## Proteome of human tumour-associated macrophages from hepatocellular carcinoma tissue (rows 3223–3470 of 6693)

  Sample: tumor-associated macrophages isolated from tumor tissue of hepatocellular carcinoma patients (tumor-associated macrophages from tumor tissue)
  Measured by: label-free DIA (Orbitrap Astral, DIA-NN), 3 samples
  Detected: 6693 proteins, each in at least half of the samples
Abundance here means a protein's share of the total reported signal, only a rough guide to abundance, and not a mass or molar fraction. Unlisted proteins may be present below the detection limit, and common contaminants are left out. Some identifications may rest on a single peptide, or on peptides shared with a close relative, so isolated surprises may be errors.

symbol	protein_id	protein_name	share (ppm)	seen_in
SLC20A1	H7BZK4	Sodium-dependent phosphate transporter 1	29	3/3
DIS3	Q9Y2L1	Exosome complex exonuclease RRP44	29	3/3
VPS33A	F5H2X5	VPS33A core subunit of CORVET and HOPS complexes	29	3/3
UBE2R2	Q712K3	Ubiquitin-conjugating enzyme E2 R2	29	3/3
TBC1D4	O60343	TBC1 domain family member 4	29	3/3
CLINT1	Q14677	Clathrin interactor 1	29	3/3
LHX1	P48742	LIM/homeobox protein Lhx1	29	3/3
MX2	P20592	Interferon-induced GTP-binding protein Mx2	29	3/3
ERO1B	Q86YB8	ERO1-like protein beta	29	3/3
RAP2C	Q9Y3L5	Ras-related protein Rap-2c	29	3/3
MEAF6	Q9HAF1	Chromatin modification-related protein MEAF6	29	3/3
TEX264	Q9Y6I9	Testis-expressed protein 264	29	3/3
MBD2	Q9UBB5	Methyl-CpG-binding domain protein 2	29	3/3
DDRGK1	Q96HY6	DDRGK domain-containing protein 1	29	3/3
UBE2Q1	Q7Z7E8	Ubiquitin-conjugating enzyme E2 Q1	29	3/3
PPFIBP1	Q86W92	Liprin-beta-1	29	3/3
UBXN4	Q92575	UBX domain-containing protein 4	29	3/3
ALG10B	Q5I7T1	Dol-P-Glc:Glc(2)Man(9)GlcNAc(2)-PP-Dol alpha-1,2-glucosyltransferase	29	3/3
LIMS2	Q7Z4I7	LIM and senescent cell antigen-like-containing domain protein 2	29	3/3
REEP3	Q6NUK4	Receptor expression-enhancing protein 3	29	3/3
CDK12	Q9NYV4	Cyclin-dependent kinase 12	29	3/3
C19orf25	Q9UFG5	UPF0449 protein C19orf25	29	3/3
MAGEB2	O15479	Melanoma-associated antigen B2	29	3/3
MCL1	Q07820	Induced myeloid leukemia cell differentiation protein Mcl-1	28	3/3
M0R2C6	M0R2C6	serine--tRNA ligase	28	3/3
STBD1	O95210	Starch-binding domain-containing protein 1	28	3/3
AAK1	A0A096LP25	AP2 associated kinase 1	28	3/3
GTF3C5	Q5T7U4	General transcription factor IIIC subunit 5	28	3/3
MANBA	O00462	Beta-mannosidase	28	3/3
MARCKSL1	P49006	MARCKS-related protein	28	3/3
LYZ	P61626	Lysozyme C	28	3/3
NSUN4	Q96CB9	5-cytosine rRNA methyltransferase NSUN4	28	3/3
PBRM1	Q86U86	Protein polybromo-1	28	3/3
RIMBP3C	A6NJZ7	RIMS-binding protein 3C	28	3/3
ZNF782	Q6ZMW2	Zinc finger protein 782	28	3/3
KCNIP3	Q9Y2W7	Calsenilin	28	3/3
TBL1Y	Q9BQ87	F-box-like/WD repeat-containing protein TBL1Y	28	3/3
LSS	P48449	Lanosterol synthase	28	3/3
PPP1R12A	O14974	Protein phosphatase 1 regulatory subunit 12A	28	3/3
MBD3	O95983	Methyl-CpG-binding domain protein 3	28	3/3
NSFL1C	Q9UNZ2	NSFL1 cofactor p47	28	3/3
CATSPERB	Q9H7T0	Cation channel sperm-associated auxiliary subunit beta	28	3/3
SYNJ2BP-COX16	A0A087WYV9	Cytochrome c oxidase assembly protein COX16 homolog, mitochondrial	28	3/3
EMILIN2	Q9BXX0	EMILIN-2	28	3/3
PRRC2A	P48634	Protein PRRC2A	28	3/3
CFDP1	Q9UEE9	Craniofacial development protein 1	28	3/3
PHACTR1	A0A6Q8PGC2	Phosphatase and actin regulator	28	3/3
RSBN1L	Q6PCB5	Lysine-specific demethylase RSBN1L	28	3/3
PMM2	O15305	Phosphomannomutase 2	28	3/3
NSMCE1	Q8WV22	Non-structural maintenance of chromosomes element 1 homolog	28	3/3
PROS1	P07225	Vitamin K-dependent protein S	28	3/3
IL18	Q14116	Interleukin-18	28	3/3
STK11IP	Q8N1F8	Serine/threonine-protein kinase 11-interacting protein	28	3/3
NOP53	Q9NZM5	Ribosome biogenesis protein NOP53	28	3/3
GOLGA6L9	A6NEM1	Golgin subfamily A member 6-like protein 9	28	3/3
MAN2A1	Q16706	Alpha-mannosidase 2	28	3/3
DNAH17	Q9UFH2	Dynein axonemal heavy chain 17	28	3/3
PLEKHA5	Q9HAU0	Pleckstrin homology domain-containing family A member 5	28	2/3
TMEM126A	Q9H061	Transmembrane protein 126A	28	3/3
CXorf38	Q8TB03	Uncharacterized protein CXorf38	28	3/3
ACTA1	A0A804HKV3	Actin alpha 1, skeletal muscle	28	3/3
NDRG1	Q92597	Protein NDRG1	28	3/3
TGFB2	P61812	Transforming growth factor beta-2 proprotein	28	3/3
TXNRD2	Q9NNW7	Thioredoxin reductase 2, mitochondrial	28	3/3
RPS19BP1	Q86WX3	Active regulator of SIRT1	28	3/3
PTPN7	P35236	Tyrosine-protein phosphatase non-receptor type 7	28	3/3
LCA5L	O95447	Lebercilin-like protein	28	3/3
RBM5	P52756	RNA-binding protein 5	28	3/3
YME1L1	Q96TA2	ATP-dependent zinc metalloprotease YME1L1	28	3/3
DHCR24	Q15392	Delta(24)-sterol reductase	28	3/3
KNG1	P01042	Kininogen-1	28	3/3
SDHC	Q99643	Succinate dehydrogenase cytochrome b560 subunit, mitochondrial	28	3/3
SLC20A2	Q08357	Sodium-dependent phosphate transporter 2	28	3/3
CHST11	Q9NPF2	Carbohydrate sulfotransferase 11	28	3/3
EPB41L3	Q9Y2J2	Band 4.1-like protein 3	28	3/3
EED	A0A5F9ZI63	Embryonic ectoderm development	28	3/3
FAM20C	Q8IXL6	Extracellular serine/threonine protein kinase FAM20C	28	3/3
PPME1	Q9Y570	Protein phosphatase methylesterase 1	28	3/3
PTDSS1	P48651	Phosphatidylserine synthase 1	28	3/3
TOR4A	Q9NXH8	Torsin-4A	28	3/3
ACOX3	O15254	Peroxisomal acyl-coenzyme A oxidase 3	28	3/3
GALM	Q96C23	Galactose mutarotase	28	3/3
MBD1	K7EN65	Methyl-CpG binding domain protein 1	28	3/3
TSPY26P	Q9H489	Putative testis-specific Y-encoded-like protein 3	28	3/3
MIEN1	Q9BRT3	Migration and invasion enhancer 1	28	3/3
AHCYL1	O43865	S-adenosylhomocysteine hydrolase-like protein 1	28	3/3
INTS13	Q9NVM9	Integrator complex subunit 13	28	3/3
ZNF622	Q969S3	Cytoplasmic 60S subunit biogenesis factor ZNF622	28	3/3
POGLUT1	Q8NBL1	Protein O-glucosyltransferase 1	27	3/3
CCDC144BP	Q3MJ40	Putative coiled-coil domain-containing protein 144B	27	3/3
AAAS	Q9NRG9	Aladin	27	3/3
SSR3	Q9UNL2	Translocon-associated protein subunit gamma	27	3/3
SATB1	Q01826	DNA-binding protein SATB1	27	3/3
OSTC	Q9NRP0	Oligosaccharyltransferase complex subunit OSTC	27	3/3
SLC25A10	F6RGN5	Solute carrier family 25 member 10	27	3/3
KCTD12	Q96CX2	BTB/POZ domain-containing protein KCTD12	27	3/3
MRC2	Q9UBG0	C-type mannose receptor 2	27	3/3
SMC4	Q9NTJ3	Structural maintenance of chromosomes protein 4	27	3/3
DAXX	Q9UER7	Death domain-associated protein 6	27	3/3
MRPS11	P82912	Small ribosomal subunit protein uS11m	27	3/3
ATXN10	Q9UBB4	Ataxin-10	27	3/3
DDAH2	O95865	Putative hydrolase DDAH2	27	3/3
AGFG1	P52594	Arf-GAP domain and FG repeat-containing protein 1	27	3/3
CD2BP2	O95400	CD2 antigen cytoplasmic tail-binding protein 2	27	3/3
SDR39U1	Q9NRG7	Epimerase family protein SDR39U1	27	3/3
RAP1GDS1	P52306	Rap1 GTPase-GDP dissociation stimulator 1	27	3/3
UBASH3B	Q8TF42	Ubiquitin-associated and SH3 domain-containing protein B	27	2/3
ALG13	A0A096LP10	UDP-N-acetylglucosamine transferase subunit ALG13	27	3/3
WAS	P42768	Actin nucleation-promoting factor WAS	27	3/3
CYBB	P04839	NADPH oxidase 2	27	3/3
SSU72	Q9NP77	RNA polymerase II subunit A C-terminal domain phosphatase SSU72	27	3/3
DENND10	Q8TCE6	DENN domain-containing protein 10	27	3/3
PRPF39	Q86UA1	Pre-mRNA-processing factor 39	27	3/3
FNBP4	Q8N3X1	Formin-binding protein 4	27	3/3
ATG7	O95352	Ubiquitin-like modifier-activating enzyme ATG7	27	3/3
MRPL27	Q9P0M9	Large ribosomal subunit protein bL27m	27	3/3
JMJD6	Q6NYC1	Bifunctional arginine demethylase and lysyl-hydroxylase JMJD6	27	3/3
PPM1F	P49593	Protein phosphatase 1F	27	3/3
SLC4A1AP	Q9BWU0	Kanadaptin	27	3/3
SNX18	Q96RF0	Sorting nexin-18	27	3/3
SLC25A12	O75746	Electrogenic aspartate/glutamate antiporter SLC25A12, mitochondrial	27	3/3
S100A16	Q96FQ6	Protein S100-A16	27	3/3
CDC73	Q6P1J9	Parafibromin	27	3/3
MMP19	Q99542	Matrix metalloproteinase-19	27	3/3
NAXD	Q8IW45	ATP-dependent (S)-NAD(P)H-hydrate dehydratase	27	3/3
AFF4	Q9UHB7	AF4/FMR2 family member 4	27	3/3
SYAP1	Q96A49	Synapse-associated protein 1	27	3/3
SP3	Q02447	Transcription factor Sp3	27	3/3
MED1	Q15648	Mediator of RNA polymerase II transcription subunit 1	27	3/3
LRRN2	O75325	Leucine-rich repeat neuronal protein 2	27	3/3
ARMC1	Q9NVT9	Armadillo repeat-containing protein 1	27	3/3
RAB4B	P61018	Ras-related protein Rab-4B	27	3/3
GNL2	Q13823	Nucleolar GTP-binding protein 2	27	3/3
ABCC1	P33527	Multidrug resistance-associated protein 1	27	3/3
PTGR3	Q8N4Q0	Prostaglandin reductase 3	27	3/3
ALDH16A1	Q8IZ83	Aldehyde dehydrogenase family 16 member A1	27	3/3
CIAO1	O76071	Probable cytosolic iron-sulfur protein assembly protein CIAO1	27	3/3
ACTR3B	Q9P1U1	Actin-related protein 3B	27	2/3
RHBDF2	Q6PJF5	Inactive rhomboid protein 2	27	3/3
SUGP1	Q8IWZ8	SURP and G-patch domain-containing protein 1	27	3/3
TUBA1C	Q9BQE3	Tubulin alpha-1C chain	27	3/3
SDE2	Q6IQ49	Splicing regulator SDE2	27	3/3
TNPO1	Q92973	Transportin-1	27	3/3
PEX19	P40855	Peroxisomal biogenesis factor 19	27	3/3
TAB1	Q15750	TGF-beta-activated kinase 1 and MAP3K7-binding protein 1	27	3/3
SPI1	P17947	Transcription factor PU.1	27	3/3
RYBP	Q8N488	RING1 and YY1-binding protein	27	3/3
PHF3	Q92576	PHD finger protein 3	27	3/3
MYO9B	Q13459	Unconventional myosin-IXb	26	3/3
CLCN7	P51798	H(+)/Cl(-) exchange transporter 7	26	3/3
GTF2B	Q00403	Transcription initiation factor IIB	26	3/3
PRKAR2B	P31323	cAMP-dependent protein kinase type II-beta regulatory subunit	26	3/3
USP48	Q86UV5	Ubiquitin carboxyl-terminal hydrolase 48	26	3/3
DHODH	Q02127	Dihydroorotate dehydrogenase (quinone), mitochondrial	26	3/3
GLIPR2	Q9H4G4	Golgi-associated plant pathogenesis-related protein 1	26	3/3
ZNRD2	O60232	Protein ZNRD2	26	3/3
TTPAL	Q9BTX7	Alpha-tocopherol transfer protein-like	26	3/3
RCL1	Q9Y2P8	RNA 3'-terminal phosphate cyclase-like protein	26	3/3
PDS5A	Q29RF7	Sister chromatid cohesion protein PDS5 homolog A	26	3/3
DHX38	Q92620	Pre-mRNA-splicing factor ATP-dependent RNA helicase PRP16	26	3/3
BST1	Q10588	ADP-ribosyl cyclase/cyclic ADP-ribose hydrolase 2	26	3/3
GFM2	Q969S9	Ribosome-releasing factor 2, mitochondrial	26	3/3
EP300	Q09472	Histone acetyltransferase p300	26	3/3
TRIM65	Q6PJ69	E3 ubiquitin-protein ligase TRIM65	26	3/3
AQR	O60306	RNA helicase aquarius	26	3/3
HOMER3	Q9NSC5	Homer protein homolog 3	26	3/3
ACBD5	A0A7I2V462	Acyl-CoA binding domain containing 5	26	3/3
A0A1W2PRB8	A0A1W2PRB8	Cofactor required for Sp1 transcriptional activation subunit 6	26	3/3
CDK5RAP2	Q96SN8	CDK5 regulatory subunit-associated protein 2	26	2/3
GOLM1	Q8NBJ4	Golgi membrane protein 1	26	3/3
DLG1	A0A590UJ29	Discs large MAGUK scaffold protein 1	26	3/3
UBL5	Q9BZL1	Ubiquitin-like protein 5	26	3/3
LCT	P09848	Lactase/phlorizin hydrolase	26	3/3
UBE2L6	O14933	Ubiquitin/ISG15-conjugating enzyme E2 L6	26	3/3
PDSS2	Q86YH6	All trans-polyprenyl-diphosphate synthase PDSS2	26	3/3
SCRIB	Q14160	Protein scribble homolog	26	3/3
CBLL1	Q75N03	E3 ubiquitin-protein ligase Hakai	26	3/3
AHCTF1	Q8WYP5	Protein ELYS	26	3/3
MORC2	Q9Y6X9	ATPase MORC2	26	3/3
DESI1	Q6ICB0	Desumoylating isopeptidase 1	26	3/3
SYF2	O95926	Pre-mRNA-splicing factor SYF2	26	3/3
GDA	Q9Y2T3	Guanine deaminase	26	3/3
PTPRA	P18433	Receptor-type tyrosine-protein phosphatase alpha	26	3/3
MTOR	P42345	Serine/threonine-protein kinase mTOR	26	3/3
RAB9A	P51151	Ras-related protein Rab-9A	26	3/3
FOXJ3	Q9UPW0	Forkhead box protein J3	26	3/3
DOK3	D6RAM3	Docking protein 3	26	3/3
SEC14L2	O76054	SEC14-like protein 2	26	3/3
MRPS12	O15235	Small ribosomal subunit protein uS12m	26	3/3
TAF10	Q12962	Transcription initiation factor TFIID subunit 10	26	3/3
IKBKG	C9J2V2	NF-kappa-B essential modulator	26	3/3
METTL14	Q9HCE5	N(6)-adenosine-methyltransferase non-catalytic subunit METTL14	26	3/3
BLVRA	P53004	Biliverdin reductase A	26	3/3
F5H5P2	F5H5P2	2-oxoisovalerate dehydrogenase subunit alpha	26	3/3
DDA1	Q9BW61	DET1- and DDB1-associated protein 1	26	3/3
POLR1H	Q9P1U0	DNA-directed RNA polymerase I subunit RPA12	26	3/3
GSTM4	Q03013	Glutathione S-transferase Mu 4	26	3/3
GGA1	Q9UJY5	ADP-ribosylation factor-binding protein GGA1	26	3/3
RIC1	Q4ADV7	Guanine nucleotide exchange factor subunit RIC1	26	3/3
SACM1L	Q9NTJ5	Phosphatidylinositol-3-phosphatase SAC1	26	3/3
EHD2	Q9NZN4	EH domain-containing protein 2	26	3/3
PTCD3	Q96EY7	Small ribosomal subunit protein mS39	26	3/3
XPOT	O43592	Exportin-T	26	3/3
RGS10	O43665	Regulator of G-protein signaling 10	26	3/3
RPL3L	Q92901	Ribosomal protein uL3-like	26	3/3
ADAM9	Q13443	Disintegrin and metalloproteinase domain-containing protein 9	26	3/3
TTC21A	Q8NDW8	Tetratricopeptide repeat protein 21A	26	3/3
TRMT1	Q9NXH9	tRNA (guanine(26)-N(2))-dimethyltransferase	26	3/3
UQCR10	Q9UDW1	Cytochrome b-c1 complex subunit 9	26	3/3
UBFD1	O14562	Ubiquitin domain-containing protein UBFD1	26	3/3
ALG5	Q9Y673	Dolichyl-phosphate beta-glucosyltransferase	26	3/3
AP4E1	Q9UPM8	AP-4 complex subunit epsilon-1	25	3/3
TUBG2	Q9NRH3	Tubulin gamma-2 chain	25	3/3
PNPLA6	Q8IY17	Patatin-like phospholipase domain-containing protein 6	25	3/3
PANK4	Q9NVE7	4'-phosphopantetheine phosphatase	25	3/3
NUP205	Q92621	Nuclear pore complex protein Nup205	25	3/3
TNS1	A0A2R8Y4T1	Tensin 1	25	3/3
IFT25	Q9Y547	Intraflagellar transport protein 25 homolog	25	3/3
RNPC3	Q96LT9	RNA-binding region-containing protein 3	25	3/3
RNASEH2C	Q8TDP1	Ribonuclease H2 subunit C	25	3/3
CYB5R4	Q7L1T6	Cytochrome b5 reductase 4	25	3/3
ZFP42	Q96MM3	Zinc finger protein 42 homolog	25	3/3
C1orf50	Q9BV19	Uncharacterized protein C1orf50	25	3/3
F9	P00740	Coagulation factor IX	25	3/3
CLTCL1	P53675	Clathrin heavy chain 2	25	3/3
POLR1E	Q9GZS1	DNA-directed RNA polymerase I subunit RPA49	25	3/3
PTPA	Q15257	Serine/threonine-protein phosphatase 2A activator	25	3/3
RPS27L	Q71UM5	Ribosomal protein eS27-like	25	3/3
ARMT1	Q9H993	Damage-control phosphatase ARMT1	25	3/3
CSF1R	P07333	Macrophage colony-stimulating factor 1 receptor	25	3/3
PHF2	O75151	Lysine-specific demethylase PHF2	25	3/3
MRPS21	P82921	Small ribosomal subunit protein bS21m	25	3/3
COX8A	P10176	Cytochrome c oxidase subunit 8A, mitochondrial	25	3/3
DNTTIP1	Q9H147	Deoxynucleotidyltransferase terminal-interacting protein 1	25	3/3
NECTIN2	Q92692	Nectin-2	25	3/3
SRSF8	Q9BRL6	Serine/arginine-rich splicing factor 8	25	3/3
TRMT5	Q32P41	tRNA (guanine(37)-N(1))-methyltransferase	25	3/3
FCGR2A	P12318	Low affinity immunoglobulin gamma Fc region receptor II-a	25	3/3
CSNK2A2	P19784	Casein kinase II subunit alpha'	25	3/3
DNAJC5	Q9H3Z4	DnaJ homolog subfamily C member 5	25	3/3
EIF4E2	O60573	Eukaryotic translation initiation factor 4E type 2	25	3/3
EDC4	Q6P2E9	Enhancer of mRNA-decapping protein 4	25	3/3
MRPL57	Q9BQC6	Large ribosomal subunit protein mL63	25	3/3
ARHGEF2	Q92974	Rho guanine nucleotide exchange factor 2	25	3/3
RCOR3	Q9P2K3	REST corepressor 3	25	3/3
EIF3K	K7ES31	Eukaryotic translation initiation factor 3 subunit K	25	3/3
MICALL1	Q8N3F8	MICAL-like protein 1	25	3/3
NCK2	O43639	Cytoplasmic protein NCK2	25	3/3